Chchd10 (Coiled-coil-helix-coiled-coil-helix domain containing 10), Mus musculus [Q7TNL9]

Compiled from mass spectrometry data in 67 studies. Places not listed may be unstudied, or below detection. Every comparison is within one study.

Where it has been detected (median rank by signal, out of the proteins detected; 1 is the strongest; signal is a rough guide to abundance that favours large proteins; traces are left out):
* pluripotent stem cells | no. 910 of 7000 (1 study)
* right ventricle | no. 1200 of 5000 (2 studies, 700 to 1600)
* left ventricle | no. 1400 of 4900 (2 studies, 910 to 1800)
* soleus muscle | no. 1300 of 3900 (2 studies, 930 to 1600)
* gastrocnemius muscle | no. 1400 of 4700 (2 studies, 1100 to 1800)
* left atrium | no. 1700 of 5500 (1 study)
* heart | no. 1300 of 3400 (19 studies, middle half 930 to 1900)
* skeletal muscle fibers | no. 1100 of 1800 (1 study)
* right atrium | no. 2000 of 5500 (1 study)
* embryonic stem cells | no. 1900 of 4800 (11 studies, middle half 1700 to 2100)
* skeletal muscle | no. 1800 of 3700 (4 studies, 210 to 1900)
* testis | no. 2700 of 7200 (4 studies, 1500 to 4500)
* rectus femoris muscle | no. 1600 of 2700 (1 study)
* Purkinje cells | no. 1700 of 2600 (1 study)
* brain endothelial cells | no. 2400 of 4900 (4 studies, 1200 to 3800)
* gastruloids | no. 3000 of 5000 (1 study)
* stomach | no. 3900 of 7700 (1 study)
* cortex | no. 3700 of 6700 (1 study)
* intestinal epithelial cells | no. 4000 of 7300 (1 study)
* cardiomyocytes | no. 3500 of 5500 (1 study)
* kidney | no. 4500 of 7900 (3 studies, 39 to 6900)
* lung | no. 4700 of 7900 (3 studies, 3500 to 5200)
* pancreas | no. 4800 of 7900 (1 study)
* intestine | no. 4800 of 7800 (2 studies, 4600 to 5000)
* brain | no. 4700 of 7500 (4 studies, 2800 to 5600)

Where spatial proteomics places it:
* mitochondrion | liver

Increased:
* anti-CD40 (40 h) vs naive [B cells purified from lymph nodes of adult C57BL/6 mice]: 1.8x (n=3)
* anti-CD40 + IL-4 (40 h) vs naive [B cells purified from lymph nodes of adult C57BL/6 mice]: 1.8x (n=3)
* anti-IgM + anti-CD40 + IL-4 (40 h) vs naive [B cells purified from lymph nodes of adult C57BL/6 mice]: 2x (n=3)
* anti-IgM + IL-4 (40 h) vs naive [B cells purified from lymph nodes of adult C57BL/6 mice]: 2x (n=3)
* 4 weeks vs 1 week of age [brain of C57BL/6J mice]: 2.6x (n=9)
* FOXK1 overexpression vs empty vector, non-stimulated [primary CD4+ T cells from mice transduced with a Foxk1 vector vs primary CD4+ T cells from mice transduced with an empty vector]: 2.5x (n=4)
* FOXK1 overexpression vs empty vector, both activated with CD3/CD28 for 24 h [primary CD4+ T cells from mice transduced with a Foxk1 vector vs primary CD4+ T cells from mice transduced with an empty vector]: 2.1x (n=4)
* FOXK1 overexpression vs empty vector, both activated with CD3/CD28 for 48 h [primary CD4+ T cells from mice transduced with a Foxk1 vector vs primary CD4+ T cells from mice transduced with an empty vector]: 3.3x (n=4)
* CD3/CD28 stimulation for 48 h vs not stimulated, Foxk1 knockout [CD8+ T cells from wild-type mice]: quantified only in KO 48 h (n=4)
* Usp30 knockout vs wild type, both restimulated with anti-CD3 for 4.5 h [in vitro activated cytotoxic T lymphocytes from mouse, maintained in IL-2]: 1.9x (n=4)
* Ssbp1 knockout vs control [ultrapure mitochondria isolated from hearts of 11-week-old mice]: 4.7x (n=5)
* Ssbp1 knockout vs control [ultrapure mitochondria isolated from hearts of 17-week-old mice]: 7.3x (n=5)
* heterozygous Chchd10 mutant knock-in vs wild type [heart tissue of mice]: 1.7x (n=4)
* Polrmt knockout vs control [Percoll-purified mitochondria from hearts of mice]: 2.3x (n=9)
* Mterf4 knockout vs control [Percoll-purified mitochondria from hearts of mice]: 3.2x (n=4)
* Twnk knockout vs control [Percoll-purified mitochondria from hearts of mice]: 4.2x (n=3)
* Taz knockout vs wild type, both on regular chow [heart of mice fed regular chow or nicotinamide riboside chow]: 2x (n=6)
* 4 weeks vs 1 week of age [kidney of C57BL/6J mice]: 4.6x (n=10)
* IMT vs vehicle, both on a chow diet [ultrapure mitochondria isolated from liver of adult male C57BL/6N mice on a chow diet]: 4x (n=3)
* IMT vs vehicle, both on a high-fat diet [ultrapure mitochondria isolated from liver of adult male C57BL/6N mice on a high-fat diet]: 2x (n=3)
* 4 weeks vs 1 week of age [liver of C57BL/6J mice]: 3.4x (n=10)
* beta-cell Vps41 knockout vs floxed control [pancreatic islets of female mice]: 3.1x (n=3)
* Mfn2 knockout vs control, at 8 weeks [YFP-high sorted Purkinje neurons of mice]: 3.1x (n=3)
* exercise training vs sedentary [triceps muscle of mice]: 2.9x (n=5)

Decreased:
* rapamycin vs no rapamycin, both with anti-IgM + anti-CD40 + IL-4 [primary B cells from mouse lymph nodes, activated in culture]: 2.8x (n=3)
* 72 h of epiblast-like cell induction vs untreated [mouse embryonic stem cells (E14TG2a) differentiated towards epiblast-like cells]: 4.3x (n=4)
* serum/LIF steady state vs 2iL ground state [mouse E14Tg2a embryonic stem cells]: 2x (n=3)
* 2iL to serum/LIF for 1 day vs 2iL [mouse E14Tg2a embryonic stem cells]: 1.7x (n=3)
* 2iL to serum/LIF for 3 days vs 2iL [mouse E14Tg2a embryonic stem cells]: 1.9x (n=3)
* 2iL to serum/LIF for 7 days vs 2iL [mouse E14Tg2a embryonic stem cells]: 1.9x (n=3)
* epiblast-like cells (48 h differentiation) vs naive embryonic stem cells, both wild type [epiblast-like cells differentiated for 48 h from mouse J1 embryonic stem cells vs naive mouse J1 embryonic stem cells cultured in 2i/LIF]: 1.9x (n=3)
* 48 h vs 0 h [mouse embryonic stem cell-derived gastruloids]: 1.6x (n=3)
* 72 h vs 0 h [mouse embryonic stem cell-derived gastruloids]: 2.6x (n=3)
* 96 h vs 0 h [mouse embryonic stem cell-derived gastruloids]: quantified only in 0 h (n=3)
* 120 h vs 0 h [mouse embryonic stem cell-derived gastruloids]: quantified only in 0 h (n=3)
* high-fat diet, L-NAME and chronic hypoxia vs standard chow diet [left ventricle of adult mice]: 1.6x (n=5)
* cerulein-induced acute pancreatitis vs sham [pancreas of mice]: 1.9x (n=6)
* high-fat diet, L-NAME and chronic hypoxia vs standard chow diet [right ventricle of adult mice]: 2.5x (n=4)

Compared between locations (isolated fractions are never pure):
* BFP-positive vs reporter-negative cells [FACS-sorted cells from mouse embryonic stem cell-derived gastruloids]: quantified only in BFP-positive (n=3)